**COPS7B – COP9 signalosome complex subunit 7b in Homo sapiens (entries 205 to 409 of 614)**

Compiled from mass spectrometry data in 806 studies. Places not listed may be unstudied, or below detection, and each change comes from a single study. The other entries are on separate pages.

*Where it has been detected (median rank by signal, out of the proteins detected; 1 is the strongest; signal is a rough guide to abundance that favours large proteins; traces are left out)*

granulosa cells: no. 2200 of 5200 (2 studies, 1900 to 2500)
peripheral blood mononuclear cells: no. 2400 of 6100 (4 studies, 2200 to 2600)
frontal lobe: no. 1700 of 3000 (1 study)
tonsil: no. 2200 of 5000 (1 study)
HUVEC: no. 2500 of 6500 (5 studies, 1100 to 3400)
HepG2 cells: no. 2600 of 6700 (17 studies, middle half 2400 to 2800)
PeTa cells: no. 1900 of 3700 (1 study)
EA.hy926 cells: no. 2800 of 7900 (2 studies, 2700 to 2900)
chronic lymphocytic leukemia cells: no. 1900 of 3600 (2 studies, 1600 to 2200)
induced neurons: no. 2600 of 6700 (4 studies, 1400 to 3500)
MelJuSo cells: no. 2600 of 6700 (1 study)
Huh7 cells (Homo sapiens with Severe acute respiratory syndrome coronavirus 2): no. 2400 of 5900 (2 studies, 1800 to 3100)
NT2-D1 cells: no. 2200 of 4800 (1 study)
Panc-1 cells: no. 2600 of 6600 (5 studies, 1900 to 3200)
Flp-In 293 cells: no. 2800 of 7700 (1 study)
CCRF-CEM cells: no. 1900 of 3600 (1 study)
U-87 MG cells: no. 2900 of 7900 (2 studies, 2800 to 2900)
ovarian tumor: no. 2800 of 7300 (3 studies, 1300 to 3200)
osteoblasts: no. 2700 of 7100 (1 study)
iPSC-derived neuronal cells: no. 2800 of 7600 (1 study)
SD-1 cells: no. 2400 of 5700 (1 study)
N/TERT keratinocytes: no. 2200 of 4700 (1 study)
MOLM-13 cells: no. 2500 of 5800 (3 studies, 2000 to 2700)
A1847 cells: no. 2200 of 4400 (1 study)
endothelial colony forming cells: no. 3000 of 8300 (1 study)
KURAMOCHI cells: no. 2300 of 5100 (1 study)
diffuse intrinsic pontine glioma cells: no. 2000 of 3800 (1 study)
2102Ep cells: no. 1800 of 3200 (1 study)
OCI-Ly1 cells: no. 2900 of 7900 (1 study)
H1299 cells: no. 2800 of 7300 (3 studies, 1700 to 3200)
PC-3 cells: no. 2700 of 6600 (8 studies, middle half 2300 to 3000)
osteosarcoma cells: no. 2800 of 7100 (1 study)
HK-2 cells (Homo sapiens with Severe acute respiratory syndrome coronavirus 2): no. 2200 of 4300 (1 study)
iPSC-derived cardiomyocyte differentiation culture: no. 2200 of 4400 (1 study)
HAP1 cells: no. 2800 of 7000 (10 studies, middle half 2200 to 3300)
P12-ICHIKAWA cells: no. 1900 of 3300 (1 study)
brain organoids (Homo sapiens with Oropouche virus): no. 2400 of 5200 (1 study)
WPMY-1 cells: no. 1800 of 3100 (1 study)
brain: no. 2400 of 5100 (3 studies, 2000 to 3000)
KARPAS-45 cells: no. 1900 of 3400 (1 study)
KBM-7 cells: no. 2900 of 7500 (1 study)
CaOV3 cells: no. 2300 of 5000 (1 study)
endothelial cells: no. 2200 of 4300 (1 study)
A549-hACE2 cells (Homo sapiens with Severe acute respiratory syndrome coronavirus 2): no. 2700 of 6700 (1 study)
giant cell tumor of bone cells: no. 2800 of 7000 (1 study)
U2OS cells: no. 2600 of 5900 (16 studies, middle half 2300 to 3500)
head and neck squamous cell carcinoma tumor: no. 3200 of 9200 (1 study)
fibroblasts (Homo sapiens with human cytomegalovirus): no. 2700 of 6600 (1 study)
EGI-1 cells: no. 2500 of 5800 (1 study)
NCI-H1975 cells: no. 3000 of 7900 (1 study)
iPSC-derived macrophages: no. 2800 of 7200 (2 studies, 1500 to 4200)
neutrophils: no. 1800 of 3100 (4 studies, 1200 to 2500)
iPSC-derived retinal pigment epithelium: no. 2900 of 7600 (1 study)
iPSC-derived myoblasts: no. 2600 of 5700 (1 study)
U937 cells: no. 2600 of 5800 (5 studies, 1900 to 3700)
HCT116 cells: no. 2600 of 5700 (26 studies, middle half 2400 to 3100)
glioblastoma primary cells: no. 1900 of 3200 (1 study)
HSB-2 cells: no. 1900 of 3300 (1 study)
A549-hACE2 cells: no. 2800 of 6700 (1 study)
HT-29 cells: no. 2900 of 7500 (5 studies, 1600 to 3300)
bone marrow mesenchymal stem cells: no. 2500 of 5500 (2 studies, 1900 to 3200)
A375 cells: no. 2600 of 6000 (12 studies, middle half 2100 to 3200)
PEER cells: no. 2000 of 3400 (1 study)
A549 cells: no. 2800 of 6700 (20 studies, middle half 2200 to 3200)
ACH-3P cells: no. 1700 of 2600 (1 study)
SW1710 cells: no. 1700 of 2500 (1 study)
colon cancer cells: no. 2700 of 6100 (1 study)
H9 embryonic stem cells: no. 2300 of 4600 (1 study)
AsPC-1 cells: no. 2500 of 5300 (2 studies, 2000 to 3000)
HPB-ALL cells: no. 2000 of 3200 (1 study)
trophoblast stem cells: no. 2500 of 5200 (2 studies, 2300 to 2700)
RD cells: no. 3000 of 7700 (2 studies, 2700 to 3400)
SaOS-2 cells: no. 2900 of 7000 (1 study)
lymphoblastoid cells: no. 2100 of 3600 (2 studies, 1600 to 2600)
stem cell-derived cardiomyocyte aggregates: no. 2200 of 4000 (1 study)
Huh7 cells: no. 3000 of 7400 (8 studies, middle half 2800 to 3200)
pluripotent stem cell-derived neurons: no. 2200 of 4100 (1 study)
ME-1 cells: no. 2600 of 5800 (1 study)
451Lu cells: no. 2200 of 4000 (1 study)
cholangiocytes: no. 3000 of 7500 (1 study)
iPSC-derived cardiomyocytes: no. 2800 of 6400 (4 studies, 2000 to 3000)
cardiac organoids: no. 2500 of 5200 (2 studies, 2400 to 2700)
blood neutrophils: no. 2200 of 4000 (6 studies, 340 to 2800)
MIA PaCa-2 cells: no. 2700 of 6100 (9 studies, middle half 2200 to 3000)
MCF-7 cells: no. 2900 of 7000 (16 studies, middle half 2700 to 3500)
A549 cells (Homo sapiens with Simian adenovirus Y25 with Severe acute respiratory syndrome coronavirus 2): no. 2800 of 6400 (1 study)
iPSC-derived neural cells: no. 3200 of 8300 (1 study)
A549 cells (Homo sapiens with Influenza B virus): no. 2600 of 5300 (1 study)
SK-MEL-239 cells: no. 2400 of 4700 (1 study)
HT-1080 cells: no. 2500 of 5000 (5 studies, 1700 to 5100)
NCI-H1650 cells: no. 2100 of 3300 (1 study)
synovial fibroblasts: no. 2800 of 6000 (1 study)
KM12 cells: no. 2900 of 6700 (1 study)
Caco-2 cells: no. 2800 of 6000 (4 studies, 1100 to 3700)
enteroids: no. 2800 of 6300 (1 study)
midbrain organoids: no. 2400 of 4400 (2 studies, 1200 to 3600)
DAOY cells: no. 2800 of 5900 (2 studies, 2600 to 2900)
keratinocytes: no. 2300 of 4100 (4 studies, 1200 to 3400)
skeletal muscle: no. 2200 of 3700 (2 studies, 1400 to 2900)
intestinal epithelial cell monolayers: no. 2700 of 5500 (1 study)
HMEC-1 cells: no. 2100 of 3300 (1 study)
SW1990 cells: no. 3000 of 7000 (1 study)
hippocampus: no. 2300 of 4200 (1 study)
iPSC-derived cardiac cells: no. 3000 of 6800 (1 study)
mesenchymal stem cells: no. 3000 of 6800 (3 studies, 1900 to 4800)
THP-1 macrophages: no. 2700 of 5500 (5 studies, 2000 to 3300)
SeAx cells: no. 2200 of 3500 (1 study)
HFF-1 cells: no. 2700 of 5400 (3 studies, 1900 to 3900)
HEK293T cells (Homo sapiens with Severe acute respiratory syndrome coronavirus 2): no. 2700 of 5200 (1 study)
glioma stem cells: no. 3400 of 8500 (2 studies, 3000 to 3800)
SK-OV-3 cells: no. 2600 of 4800 (3 studies, 2500 to 3200)
liver sinusoidal endothelial cells: no. 3100 of 6800 (1 study)
bone marrow mesenchymal stromal cells: no. 2800 of 5800 (1 study)
MEL202 R625G-DEG cells: no. 3300 of 7900 (1 study)
skin tumor: no. 3000 of 6500 (1 study)
H4 neuroglioma cells: no. 2200 of 3500 (1 study)
MOLT-16 cells: no. 2200 of 3400 (1 study)
MCF10A cells: no. 3200 of 7200 (5 studies, 2900 to 3900)
A-498 cells: no. 3200 of 7400 (1 study)
OKF6/TERT1 cells: no. 2400 of 4100 (1 study)
DU145 cells: no. 3000 of 6200 (2 studies, 2700 to 3200)
Caco-2 cells (Homo sapiens with Severe acute respiratory syndrome coronavirus 2): no. 3000 of 6100 (2 studies, 2100 to 3800)
MO3.13 cells: no. 2100 of 3200 (1 study)
MDA-MB-468 cells: no. 3000 of 6200 (4 studies, 2300 to 3700)
iPS cells: no. 2500 of 4300 (3 studies, 1800 to 2600)
temporal cortex: no. 2600 of 4800 (2 studies, 2300 to 2900)
ES-2 cells: no. 2600 of 4800 (1 study)
breast: no. 3200 of 7300 (1 study)
placenta barrier model: no. 3200 of 7000 (1 study)
DLD-1 cells: no. 3100 of 6600 (5 studies, 2000 to 3500)
colon mucosa: no. 2700 of 4900 (1 study)
BeWo b30 cells: no. 2400 of 4000 (1 study)
KM12C cells: no. 3100 of 6800 (1 study)
mature monocyte-derived dendritic cells: no. 2300 of 3800 (1 study)
Kasumi-1 cells: no. 2600 of 4500 (3 studies, 2300 to 2900)
dermal microvascular endothelial cells: no. 3100 of 6700 (2 studies, 2300 to 4000)
MDA-MB-231 cells: no. 2900 of 5700 (20 studies, middle half 2500 to 3600)
CD4+CCR6+ T cells: no. 2700 of 5000 (1 study)
microglia: no. 3300 of 7200 (1 study)
ALL-SIL cells: no. 2200 of 3300 (1 study)
NCI-H2030 cells: no. 3100 of 6500 (2 studies)
OVSAHO cells: no. 2700 of 5000 (1 study)
brain microvascular endothelial cells: no. 2800 of 5100 (4 studies, 2600 to 3200)
thymus: no. 2100 of 3100 (1 study)
OECM-1 cells: no. 3200 of 6700 (1 study)
pluripotent stem cells: no. 2900 of 5600 (1 study)
LS1034 cells: no. 3400 of 7900 (1 study)
DKFZ-BT40 cells: no. 2900 of 5600 (1 study)
premotor cortex: no. 2400 of 3700 (1 study)
low-grade serous ovarian cancer cells: no. 2300 of 3400 (1 study)
kidney tubular epithelial cells: no. 3700 of 9200 (1 study)
monocytes: no. 2200 of 3200 (1 study)
AML blasts: no. 3000 of 5800 (2 studies, 2400 to 3600)
naive pluripotent stem cells: no. 2600 of 4300 (1 study)
T47D cells: no. 3000 of 5700 (4 studies, 2300 to 4100)
KMS-34 cells: no. 2700 of 4700 (1 study)
lung: no. 3700 of 8800 (3 studies, 2600 to 4700)
OV81.2 cells: no. 3400 of 7200 (1 study)
BEAS-2B cells: no. 2800 of 5100 (2 studies, 1300 to 4400)
NCI-H660 cells: no. 3800 of 9500 (1 study)
TIG-3 cells: no. 3200 of 6700 (1 study)
PSN1 cells: no. 3700 of 8900 (1 study)
iPSC-derived microglia: no. 3300 of 6700 (2 studies, 3000 to 3500)
SKOV3-IP1 cells: no. 3200 of 6300 (1 study)
SNU-423 cells: no. 3200 of 6600 (1 study)
embryoid bodies: no. 3400 of 7200 (1 study)
pancreatic neuroendocrine neoplasm: no. 3300 of 7000 (1 study)
HUVEC-CS cells: no. 3100 of 5900 (1 study)
temporal lobe: no. 2500 of 3800 (1 study)
hepatocyte-like cells: no. 2300 of 3300 (1 study)
SW480 and SW620 cells: no. 2400 of 3700 (1 study)
SCC13 cells: no. 2700 of 4400 (1 study)
patient-derived glioblastoma cells: no. 2600 of 4100 (1 study)
nasal epithelium ALI culture (Homo sapiens with Severe acute respiratory syndrome coronavirus 2): no. 2600 of 4300 (1 study)
LNCaP cells: no. 3200 of 6300 (5 studies, 2500 to 3700)
nasal epithelium ALI culture: no. 2600 of 4300 (1 study)
mature monocyte-derived dendritic cells (Homo sapiens with human herpesvirus 1): no. 2500 of 3800 (1 study)
colon: no. 2700 of 4400 (3 studies, 1800 to 2800)
TEX cells: no. 3300 of 6800 (1 study)
organotypic epidermis: no. 3300 of 6700 (1 study)
SK-HEP-1 cells: no. 2500 of 3600 (1 study)
dentate gyrus: no. 2800 of 4900 (1 study)
SiHa cells (Homo sapiens with Human papillomavirus type 16): no. 2600 of 3900 (1 study)
pancreatic cancer cells: no. 3400 of 7000 (2 studies, 2500 to 4400)
monocyte-derived mature dendritic cells (Homo sapiens with Human alphaherpesvirus 1): no. 2600 of 3900 (1 study)
THP-1 cells (Homo sapiens with Semliki Forest virus): no. 2900 of 4900 (1 study)
iPSC-derived astrocytes: no. 3400 of 6800 (4 studies, 3100 to 4300)
A549 cells (Homo sapiens with Severe acute respiratory syndrome coronavirus 2): no. 2800 of 4500 (3 studies, 740 to 4200)
choroid plexus organoids: no. 3300 of 6300 (1 study)
LM2 cells: no. 3500 of 7400 (1 study)
iPSC-derived cardioids: no. 2800 of 4600 (1 study)
prefrontal cortex: no. 3800 of 8500 (1 study)
NALM-6 cells: no. 3800 of 8100 (1 study)
JHOC-5 cells: no. 3400 of 6900 (2 studies, 3400 to 3500)
myotubes: no. 2900 of 4800 (1 study)
cultured breast cell line: no. 3500 of 6900 (1 study)
ERα-CALUX cells: no. 2900 of 4700 (1 study)
NCI-H292 cells: no. 3200 of 6000 (1 study)
WM239A cells: no. 3500 of 7200 (1 study)
HCT-15 cells: no. 3200 of 5900 (2 studies, 3100 to 3300)
femoral artery: no. 2500 of 3600 (1 study)
Hep3B2.1-7 cells: no. 3400 of 6600 (1 study)
glioblastoma cells: no. 3600 of 7200 (3 studies, 2400 to 3600)
HaCaT cells: no. 3900 of 8400 (3 studies, 3300 to 4200)
A673 cells: no. 3300 of 5900 (2 studies, 2700 to 3800)